**cysN (Sulfate adenylyltransferase subunit 1), Klebsiella pneumoniae [A6TD43]**

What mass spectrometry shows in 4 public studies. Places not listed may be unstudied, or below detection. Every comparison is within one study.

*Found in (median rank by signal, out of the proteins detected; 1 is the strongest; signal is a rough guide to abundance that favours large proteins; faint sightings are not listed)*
cultured cells	no. 810 of 1900 (4 studies, 64 to 1600)

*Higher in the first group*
resistant vs sensitive strain, both grown with 5.8 µmol/L PaDBS1R1 [PaDBS1R1-resistant Klebsiella pneumoniae grown in LB medium vs PaDBS1R1-sensitive Klebsiella pneumoniae grown in LB medium]: 2.6-fold (n=3)

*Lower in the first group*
PaDBS1R1 (5.8 µmol/L) vs untreated, in sensitive strain [PaDBS1R1-sensitive Klebsiella pneumoniae grown in LB medium]: 2-fold (n=3)